## RABF1 Ras-related protein RABF1, Arabidopsis thaliana [Q9CB01]

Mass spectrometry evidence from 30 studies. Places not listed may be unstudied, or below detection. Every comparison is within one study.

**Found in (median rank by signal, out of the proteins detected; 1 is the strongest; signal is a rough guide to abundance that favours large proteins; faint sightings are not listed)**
- seed	#1400 of 7800 (1 study)
- seedling	#1700 of 4000 (11 studies, middle half 1500 to 2500)
- cultured cells	#1700 of 3500 (3 studies, 800 to 2300)
- leaf	#1700 of 3100 (3 studies, 1100 to 2300)
- root	#2200 of 4700 (4 studies, 1200 to 3000)
- cell suspension culture	#2300 of 4800 (1 study)
- shoot	#2500 of 5200 (2 studies, 2000 to 3000)
- whole plant	#2400 of 4600 (5 studies, 1800 to 3700)

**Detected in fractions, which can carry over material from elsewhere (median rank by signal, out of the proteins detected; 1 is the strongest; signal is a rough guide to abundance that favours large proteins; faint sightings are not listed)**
- root, plasma membrane	#990 of 4800 (1 study)
- seed, monosomes	#1300 of 6300 (1 study)
- cultured cells, clathrin-coated vesicles	#940 of 3400 (1 study)
- seed, polysomes	#1600 of 5300 (1 study)

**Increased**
- nitrogen starvation vs control with nitrogen [Arabidopsis thaliana Col-0 plants]: 3.8-fold (n=4)
- nitrogen starvation vs control with nitrogen, in atg5 knockout [Arabidopsis thaliana plants]: 7-fold (n=4)
- nitrogen starvation vs control with nitrogen, in atg7 knockout [Arabidopsis thaliana plants]: 4.6-fold (n=4)
- nitrogen starvation vs control with nitrogen, in atg8 nine-gene mutant [Arabidopsis thaliana plants]: 1.6-fold (n=4)

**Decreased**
- 96 h white light vs 0 h (etiolated) [whole seedlings of Arabidopsis thaliana Col-0 grown 3 days in the dark]: 1.7-fold (n=3)
- proUBQ10::sfGFP-MfnG (OMY-producing) vs wild type [shoots of 14-day-old Arabidopsis thaliana seedlings grown on MS Gelzan plates]: 1.9-fold (n=3)
- carbon starvation vs control with carbon, in atg7 knockout [Arabidopsis thaliana plants]: 1.7-fold (n=4)
- carbon starvation vs control with carbon, in atg8 nine-gene mutant [Arabidopsis thaliana plants]: 2.4-fold (n=4)

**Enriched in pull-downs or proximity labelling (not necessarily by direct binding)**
- CASP1-TurboID vs cytosolic TurboID [streptavidin pull-downs from roots of Arabidopsis thaliana seedlings fed biotin]: 22-fold (n=3)